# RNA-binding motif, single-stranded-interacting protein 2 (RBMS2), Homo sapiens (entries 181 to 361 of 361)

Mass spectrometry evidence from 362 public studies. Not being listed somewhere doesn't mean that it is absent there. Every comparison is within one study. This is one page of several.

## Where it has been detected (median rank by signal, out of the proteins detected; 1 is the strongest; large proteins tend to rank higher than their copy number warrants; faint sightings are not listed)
• DLD-1 cells | no. 3300 of 5600 (6 studies, 1600 to 4600)
• HEK293T cells | no. 3900 of 7800 (8 studies, middle half 3000 to 5300)
• OE33 cells | no. 3200 of 5500 (1 study)
• MD55A3 cells | no. 3900 of 7700 (1 study)
• tumor | no. 3500 of 6200 (1 study)
• iPSC-derived cardiomyocytes | no. 4700 of 11000 (1 study)
• induced pluripotent stem cells | no. 4000 of 7800 (4 studies, 2300 to 5500)
• NCI-H23 cells | no. 3500 of 6100 (2 studies, 1900 to 5200)
• QBI-293 cells | no. 3800 of 7000 (1 study)
• HT-29 cells | no. 4200 of 8300 (4 studies, 2300 to 4700)
• HCT116 cells | no. 4100 of 7800 (9 studies, middle half 3500 to 5500)
• ovarian clear cell carcinoma cells | no. 3600 of 6100 (1 study)
• HFFF2 cells (Homo sapiens with Human betaherpesvirus 5) | no. 3900 of 6800 (1 study)
• Capan-2 cells | no. 3300 of 4900 (1 study)
• Caco-2 cells (Homo sapiens with Severe acute respiratory syndrome coronavirus 2) | no. 4000 of 7400 (1 study)
• embryonic stem cells | no. 4300 of 8400 (2 studies, 3500 to 5100)
• RKO cells | no. 4000 of 7000 (3 studies, 2700 to 5200)
• PNT1A cells | no. 3400 of 5300 (1 study)
• A549 cells (Homo sapiens with Influenza B virus) | no. 3500 of 5300 (1 study)
• PSN1 cells | no. 4500 of 8900 (1 study)
• ARPE-19 cells | no. 4400 of 8300 (1 study)
• HEK293 cells | no. 4200 of 7500 (11 studies, middle half 3400 to 5000)
• A2780 cells | no. 3900 of 6300 (2 studies, 2700 to 5100)
• GAMG cells | no. 4200 of 7400 (1 study)
• 1BR3-hTERT cells | no. 4300 of 7400 (1 study)
• MCF7 cells | no. 4600 of 8300 (3 studies, 1800 to 4800)
• T47D cells | no. 3900 of 5900 (1 study)
• Jurkat cells | no. 4400 of 7600 (2 studies, 3400 to 5500)
• iPSC-derived astrocytes (Homo sapiens with JC polyomavirus) | no. 4400 of 7600 (1 study)
• SK-MEL-28 cells | no. 5300 of 11000 (1 study)
• NCI-H1975 cells | no. 4600 of 7900 (1 study)
• Hep3B2.1-7 cells | no. 4200 of 6600 (1 study)
• lentoid bodies | no. 4800 of 8700 (1 study)
• OECM-1 cells | no. 4200 of 6700 (1 study)
• LNCaP cells | no. 4900 of 8800 (1 study)
• MEL202 R625G-DEG cells | no. 4600 of 7900 (1 study)
• induced hepatocytes | no. 4000 of 5900 (1 study)
• trophectoderm-like cells | no. 4800 of 8600 (1 study)
• HPAC cells | no. 4100 of 6100 (1 study)
• HFFF-TERT fibroblasts (Homo sapiens with human cytomegalovirus) | no. 4000 of 5800 (1 study)
• NCI-H1568 cells | no. 4500 of 7200 (1 study)
• KYSE-270 cells | no. 4800 of 8300 (1 study)
• synovial fibroblasts | no. 4100 of 6000 (1 study)
• 1321N1 cells | no. 5500 of 11000 (1 study)
• articular chondrocytes | no. 4500 of 7200 (1 study)
• colon cancer cells | no. 4200 of 6100 (1 study)
• pancreatic tumor | no. 4900 of 8200 (2 studies, 4500 to 5300)
• jejunal enteroids | no. 4400 of 6700 (1 study)
• NCI-H660 cells | no. 5300 of 9500 (1 study)
• head and neck squamous cell carcinoma tumor | no. 5200 of 9200 (1 study)
• WM239A cells | no. 4700 of 7200 (1 study)
• pericytes (Homo sapiens with Severe acute respiratory syndrome coronavirus 2) | no. 4500 of 6500 (1 study)
• T-ALL cells | no. 4800 of 7500 (1 study)
• LM2 cells | no. 4800 of 7400 (1 study)
• skin organoid epidermis | no. 4800 of 7100 (1 study)
• iPSC-derived macrophages | no. 5600 of 9100 (1 study)
• lung | no. 6000 of 9800 (2 studies)
• ovarian tumor | no. 5500 of 8100 (2 studies, 4800 to 6200)
• LS1034 cells | no. 5500 of 7900 (1 study)
• embryoid bodies | no. 6400 of 9500 (1 study)
• LS180 cells | no. 7000 of 11000 (1 study)

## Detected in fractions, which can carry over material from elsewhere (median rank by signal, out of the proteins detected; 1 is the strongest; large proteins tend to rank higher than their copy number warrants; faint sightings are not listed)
• IMR-90 cells, insoluble fraction | no. 260 of 7300 (1 study)
• mammary epithelial cells, ribosomes | no. 220 of 880 (1 study)
• iPSC-derived cardiac fibroblast matrix, decellularized extracellular matrix | no. 1600 of 5700 (1 study)

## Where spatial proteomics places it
• nucleus | U2OS cells, NCI-H1975 cells, NCI-H2009 cells, NCI-H727 cells
• high-density nucleosol, including ribosome | HCC827 cells, MCF7 cells, NCI-H322 cells

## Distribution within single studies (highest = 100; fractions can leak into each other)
• pleura cancer cell lines 100, autonomic ganglia cancer cell lines 90, ovary cancer cell lines 85, thyroid cancer cells 82, down to haematopoietic and lymphoid cancer cell lines 21
• HCC1143 cells 100, SUM149PT cells 90, BT-20 cells 71, CAL-51 cells 51, down to MCF7 cells 18
• MDA-MB-231 cells 100, HCC1937 cells 56, SUM185PE cells 30, BT-549 cells 25, down to MDA-MB-453 cells 12
• HT-29 cells 100, induced pluripotent stem cells 80, RKO cells 45
• foreskin fibroblasts 100, embryoid bodies 46, embryonic stem cells 34
• RPMI-7951 cells 100, SK-MEL-3 cells 92, A375 cells 71, SH-4 cells 69, down to SK-MEL-1 cells 41
• BE-13 cells 100, MOLT-14 cells 75, RPMI-8402 cells 75, PEER cells 71, down to HPB-ALL cells 14
• SU.86.86 cells 100, KYSE-270 cells 19, TT cells 8
• HUVEC 100, iPSC-derived endothelial cells 45, induced pluripotent stem cells 3
• CAL-33 cells 100, SK-N-AS cells 46, HEK293T cells 45, Jurkat cells 39
• U2OS cells 100, RPE1 cells 88, HCT116 cells 31, HEK293T cells 21
• PH5CH hepatocytes 100, HLF cells 74, HLE cells 73, Huh7 cells 66, down to HepG2 cells 7
• NCI-H2030 cells 100, LPS141 cells 67, SK-MEL-147 cells 45, A431 cells 37, down to SK-MEL-2 cells 17
• Panc 10.05 cells 100, PANC-1 cells 54, AsPC-1 cells 50, SW1990 cells 37, down to HPAC cells 18
• PH5CM-LTb1 cells 100, PH5CH-LTm cells 68, PH5CH cells 48, HLE cells 36, down to HepG2 cells 4
• astrocytes 100, GIN31 cells 34, GIN8 cells 24, GIN28 cells 13
• JHOC-5 cells 100, CaOV3 cells 93, IGROV1 cells 56, SK-OV-3 cells 48, down to A2780 cells 13

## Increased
• CR-1-31-B (10 nM, 36 h) vs DMSO [human A375 melanoma cells]: 2.2× (n=4)
• CR-1-31-B (10 nM, 36 h) vs DMSO [BRAF-inhibitor-resistant human A375R melanoma cells selected with PLX4032]: 1.8× (n=4)
• BRAF-inhibitor-resistant A375R vs parental A375, both DMSO-treated [BRAF-inhibitor-resistant human A375R melanoma cells selected with PLX4032 vs human A375 melanoma cells]: 3.1× (n=4)
• IFN-beta deltaS13 10x vs mock [human A549 lung epithelial cells carrying an ISG15-promoter Renilla reporter (AIR cells)]: 1.5× (n=3)
• osteogenic induction for 14 days vs growth medium (day 0), mock control cells [human ASC/TERT1 adipose-derived mesenchymal stem cells carrying an empty vector]: 1.9× (n=3)
• osteogenic induction for 14 days vs growth medium (day 0), control shRNA cells [human ASC/TERT1 adipose-derived mesenchymal stem cells carrying a control shRNA vector]: 1.8× (n=3)
• EBV infection (4 days) vs uninfected [primary B cells isolated from human peripheral blood and cultured]: 1.4× (n=3)
• alpha variant SARS-CoV-2 (7 days) vs not infected [human Calu-3 lung adenocarcinoma cells]: 1.4× (n=3)
• embryoid bodies vs iPSCs [embryoid bodies differentiated from human hi12 iPSCs vs human hi12 induced pluripotent stem cells]: 1.5× (n=3)
• embryoid body differentiation vs undifferentiated stem cells [embryoid bodies differentiated from human H9 embryonic stem cells vs human H9 embryonic stem cells]: 1.4× (n=3)
• embryoid body differentiation vs undifferentiated stem cells [embryoid bodies differentiated from human HS980 embryonic stem cells vs human HS980 embryonic stem cells]: 1.3× (n=3)
• 5 µM FRB44 vs untreated [patient-derived GNS166 glioma stem cells cultured as adherent neural stem cell cultures]: 1.7× (n=4)
• PNPLA3-I148M vs wild-type PNPLA3 [human Hep3B hepatoma cells with endogenous PNPLA3 (HiBiT-tagged)]: 1.5× (n=8)
• PNPLA3-I148M vs wild-type PNPLA3, both treated with oleic acid for 16 h [human Hep3B hepatoma cells with endogenous PNPLA3 (HiBiT-tagged)]: 2.2× (n=8)
• Inflachromene (5 days) vs untreated [proliferative early-passage human IMR90 lung fibroblasts]: 1.7× (n=3)
• induced hepatocytes vs iPSCs, both control [induced hepatocytes differentiated from human iPSCs in culture vs human induced pluripotent stem cells]: quantified only in iHep control (n=5)
• pro-fibrotic conditions (no bFGF, higher seeding density) vs control (bFGF) [decellularized extracellular matrix deposited by iPSC-derived cardiac fibroblasts]: 1.8× (n=3)
• iPSC-derived endothelial cells (day 21) vs undifferentiated iPSCs [human iPSC-derived endothelial cells vs human induced pluripotent stem cells]: 13× (n=3)
• day 17 of differentiation vs day 0 [human induced pluripotent stem cells differentiated into keratinocytes in culture]: 2.3× (n=5)
• day 4 of differentiation vs day 0 iPSCs [human Ff-I01 iPSCs differentiated into hepatocyte-like cells in 2D culture]: 1.9× (n=2)
• day 9 of differentiation vs day 0 iPSCs [human Ff-I01 iPSCs differentiated into hepatocyte-like cells in 2D culture]: 1.7× (n=3)
• day 11 of differentiation vs day 0 iPSCs [human Ff-I01 iPSCs differentiated into hepatocyte-like cells in 2D culture]: 4.5× (n=3)
• day 13 of differentiation vs day 0 iPSCs [human Ff-I01 iPSCs differentiated into hepatocyte-like cells in 2D culture]: 5.8× (n=3); this study has 2 more such comparisons
• chronic BRAF-inhibitor resistant vs parental, both DMSO-treated [human K029A melanoma cells]: 4.6× (n=3)
• palbociclib (7 days) vs DMSO, serum-free medium for the last 24 h [human MDA-MB-231 breast cancer cells]: 1.4× (n=3)
• MDA-MB-231 triple-negative breast cancer cells vs non-tumorigenic MCF-10A cells [human MDA-MB-231 breast cancer cells vs human MCF-10A breast epithelial cells]: 2× (n=9)
• 500 nM brequinar (7 days) vs DMSO [human PaTu-8902 pancreatic cancer cells]: 1.3× (n=3)
• 48 h after enzymatic dissociation vs undissociated monolayer [human induced pluripotent stem cell-derived retinal pigment epithelium monolayers]: 1.4× (n=3)
• palbociclib alone (enlarged) vs palbociclib plus Torin1 for 6 days [human RPE1 cells arrested in G1 with palbociclib]: 1.4× (n=3)
• differentiated vs undifferentiated, wild type [human SH-SY5Y neuroblastoma cells]: 1.8× (n=3)
• FT671 vs DMSO, undifferentiated [human SH-SY5Y neuroblastoma cells]: 1.7× (n=3)

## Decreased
• 22Rv1 prostate cancer cells vs benign RWPE-1 cells, both in MEM [human 22Rv1 prostate cancer cells vs human RWPE-1 benign prostate epithelial cells]: quantified only in RWPE-1 MEM (n=3)
• A922500 (DGAT1 inhibitor, 72 h) vs untreated [human A375 melanoma cells]: 1.7× (n=3)
• gemcitabine plus JNK-IN-8 vs gemcitabine alone [human A375 melanoma cells]: 1.6× (n=3)
• covalent PIN1 inhibitor CL41 vs DMSO [cultured human cells]: 1.4× (n=2)
• rosiglitazone vs solvent control [adipocytes differentiated in culture from stromal vascular fraction cells of human subcutaneous adipose tissue]: 1.9× (n=7)
• HSV-1 infection 72 h vs 0 h [human gingival fibroblasts cultured in vitro]: 1.5× (n=3)
• indisulam (24 h) vs DMSO [human HCT116 cells]: 2.5× (n=6)
• chronic heat stress 39 °C for 1 day vs 37 °C, wild type [human HEK293T cells]: 1.5× (n=3)
• miR-34a vs negative control siRNA [human HEK293T cells]: 1.3× (n=5)
• miR-940 overexpression vs control pre-miR transfection [human HT-1080 fibrosarcoma cells]: quantified only in control miR (n=4)
• RSL3 vs vehicle (DMSO) [human HT-1080 fibrosarcoma cells]: 1.3× (n=3)
• day 1 vs day 0 of neuronal differentiation [H9 human embryonic stem cells differentiating into induced neurons by NGN2 induction]: 1.5× (n=2)
• day 2 vs day 0 of neuronal differentiation [H9 human embryonic stem cells differentiating into induced neurons by NGN2 induction]: 1.4× (n=2)
• day 4 vs day 0 of neuronal differentiation [H9 human embryonic stem cells differentiating into induced neurons by NGN2 induction]: 1.5× (n=2)
• day 6 vs day 0 of neuronal differentiation [H9 human embryonic stem cells differentiating into induced neurons by NGN2 induction]: 1.9× (n=2); this study has 3 more such comparisons
• iPSC 201B7 vs parental dermal fibroblasts [human induced pluripotent stem cells 201B7 vs human dermal fibroblasts HDF1388 in culture]: 2.3× (n=3)
• day 7 of neuronal differentiation vs undifferentiated iPSCs [human KOLF2.1J iPSCs differentiated into neurons in culture]: 3.4× (n=5)
• day 10 of neuronal differentiation vs undifferentiated iPSCs [human KOLF2.1J iPSCs differentiated into neurons in culture]: quantified only in day 0 (n=5)
• day 14 of neuronal differentiation vs undifferentiated iPSCs [human KOLF2.1J iPSCs differentiated into neurons in culture]: quantified only in day 0 (n=5)
• day 21 of neuronal differentiation vs undifferentiated iPSCs [human KOLF2.1J iPSCs differentiated into neurons in culture]: quantified only in day 0 (n=5)
• pitavastatin (24 h) vs DMSO, in BRAF-inhibitor resistant cells [human K029A melanoma cells]: 1.3× (n=3)
• differentiation day 1 (24 h) vs proliferating myoblasts (day -1) [immortalized human KM155C25 skeletal muscle satellite cells]: 1.4× (n=3)
• differentiation day 2 (48 h) vs proliferating myoblasts (day -1) [immortalized human KM155C25 skeletal muscle satellite cells]: 1.4× (n=3)
• differentiation day 3 (72 h) vs proliferating myoblasts (day -1) [immortalized human KM155C25 skeletal muscle satellite cells]: 1.4× (n=3)
• differentiation day 4 (96 h) vs proliferating myoblasts (day -1) [immortalized human KM155C25 skeletal muscle satellite cells]: 1.4× (n=3)
• LNCaP prostate cancer cells vs benign RWPE-1 cells, both in MEM [human LNCaP prostate cancer cells vs human RWPE-1 benign prostate epithelial cells]: quantified only in RWPE-1 MEM (n=3)
• large cell neuroendocrine carcinoma vs adenocarcinoma [early-stage non-small cell lung cancer tumours]: 1.5× (n=10)
• squamous cell carcinoma vs adenocarcinoma [primary non-small cell lung tumours from patients]: 2.6× (n=24)
• day 18 vs day 0 of neuronal induction, 2D culture [human ReNcell neural stem cells differentiated into neurons]: 1.4× (n=2)
• day 18 vs day 0 of neuronal induction, 3D culture [human ReNcell neural stem cells differentiated into neurons]: 1.7× (n=2)
• miR-143 mimic vs scrambled control miRNA [primary human retinal endothelial cells]: 2.1× (n=4)
• KSFM vs MEM culture medium in RWPE-1 cells [human RWPE-1 benign prostate epithelial cells]: 1.6× (n=3)
• CDS2 knockout vs control sgRNA [human SK-MEL-2 melanoma cells]: 1.5× (n=4)
• lytic reactivation vs latent, both UV-crosslinked [XRNAX interphase extracts from KSHV-infected human TREx-BCBL1-RTA cells]: quantified only in latent UV (n=2)
• TBXT-inhibiting DARPin D4 vs control DARPin E3_5, both with non-targeting sgRNA [human UM-Chor1 chordoma cells expressing Cas9]: 2.1× (n=3)
• TBXT-inhibiting DARPin D4 vs control DARPin E3_5, both with IGFBP3 knockout [human UM-Chor1 chordoma cells expressing Cas9]: 2.2× (n=3)

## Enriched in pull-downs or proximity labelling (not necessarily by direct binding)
• BirA-ADAR1 p150 vs BirA-GFP, both interferon alpha 2a treated [BioID proximity-labeling pull-downs from human Flp-In T-REx 293 cells]: quantified only in p150 IFN (n=3)
• RNA1.2 sense probe vs antisense probe [lncRNA RAP-MS pull-downs from human foreskin fibroblasts lytically infected with HCMV Toledo]: quantified only in RNA1.2 sense (n=2)
• RNA4.9 sense probe vs antisense probe [lncRNA RAP-MS pull-downs from human foreskin fibroblasts lytically infected with HCMV Toledo]: quantified only in RNA4.9 sense (n=2)
• BioID-Myc-EYA4 pull-down vs BioID-Myc alone [streptavidin pull-downs of biotinylated proteins from human HEK293T cells expressing BioID-Myc constructs]: 3.2× (n=4)
• UV crosslinked vs non-crosslinked [RNA-binding protein eRIC pull-downs from cultured human osteoblasts]: 3.9× (n=2)
• UV crosslinked vs non-crosslinked [RNA-binding protein eRIC pull-downs from cultured patient-derived human osteosarcoma cells]: 2.6× (n=8)
• vA-202 lncRNA pull-down vs beads-only control [streptavidin bead pull-downs from human ovarian cancer epithelial cell lysate]: quantified only in vA-202 RNA (n=3)
• Flag-VHL pull-down vs control pull-down [anti-FLAG pull-downs from human RCC4 cells]: quantified only in Flag-VHL (n=3)
• GFP-WDR34 full-length pull-down vs GFP alone [anti-GFP pull-downs from human hTERT-RPE1 WDR34-knockout cells stably expressing GFP-tagged proteins]: 2.2× (n=2)
• 5' triphosphate ssRNA vs 5' hydroxyl ssRNA [nucleic acid affinity pull-downs from lysates of human THP-1 cells]: 23× (n=3)
• G3BP1-APEX vs NES-APEX pull-down, both with DMSO and arsenate stress [streptavidin pull-downs of APEX-biotinylated proteins from tetracycline-induced human U2OS cells under sodium arsenate stress]: 3.8× (n=3)
• G3BP1-APEX vs NES-APEX pull-down, both with QUMA-1 and arsenate stress [streptavidin pull-downs of APEX-biotinylated proteins from tetracycline-induced human U2OS cells under sodium arsenate stress]: 4.8× (n=4)
• MX2-TurboID fusion vs TurboID released from MX2 (T2A control), no interferon [streptavidin pull-downs of biotinylated proteins from human U87-MG cells expressing doxycycline-induced MX2 constructs with TurboID]: quantified only in MX2 -IFN (n=4)
• MXP probe pull-down vs DMSO beads [pull-downs from lysates of BRCA1-corrected human UWB1.289 ovarian cancer cells]: quantified only in Corrected MXP (n=2)
• MXP probe pull-down vs negative-control probe MXP-NC [pull-downs from lysates of BRCA1-corrected human UWB1.289 ovarian cancer cells]: quantified only in Corrected MXP (n=2)

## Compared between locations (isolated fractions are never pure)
• foreskin fibroblasts vs HS980 embryonic stem cells [Homo sapiens]: 2.9× higher (n=3)
• nuclear vs cytoplasmic fraction, mock-infected [Homo sapiens foreskin fibroblasts]: 2× higher (n=3)
• hepatic stellate cells vs hepatocytes [Homo sapiens]: quantified only in Stellate cells (n=3)
• HepG2 cells vs PH5CH hepatocytes [Homo sapiens]: 14× lower (n=3)
• HUVECs vs iPSCs [Homo sapiens]: 29× higher (n=3)
• KURAMOCHI vs CAOV3 cells [Homo sapiens]: 2.4× lower (n=6)
• PC3 vs 22RV1 cells, both vehicle controls in full medium [Homo sapiens]: 5.7× higher (n=2)
• RKO cells vs iPSCs [Homo sapiens]: 1.8× lower (n=3)

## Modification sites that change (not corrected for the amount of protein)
• S106 phosphorylation (Q15434): cisplatin for 24 h vs untreated, V5-CT45 cells [human OVCAR5 ovarian cancer cells]: 2.2× lower (n=4)
• S106 phosphorylation (Q15434): LB-100 (4 µM, 12 h) vs untreated [human SW-480 colorectal adenocarcinoma cells]: 2.2× higher (n=4)
• S106 phosphorylation (Q15434): MRTX1257 (72 h) vs DMSO [human SW837 colorectal cancer cells]: 1.8× lower (n=4)
• S285 phosphorylation (Q15434): HBSS starvation (1 h) vs fed DMEM [human A549 cells]: 2.5× lower (n=6)
• S285 phosphorylation (Q15434): 10% serum (10 min) vs untreated [human HaCaT cells]: 12× lower (n=4)
• S35 phosphorylation (Q15434): 10% serum (10 min) vs untreated [human ML-1 cells]: 16× lower (n=4)
• S7 phosphorylation (Q15434): 10% serum (10 min) vs untreated [human ML-1 cells]: 59× higher (n=4)
• Y282 phosphorylation (Q15434): 10% serum (10 min) vs untreated [human HaCaT cells]: 7.6× higher (n=4)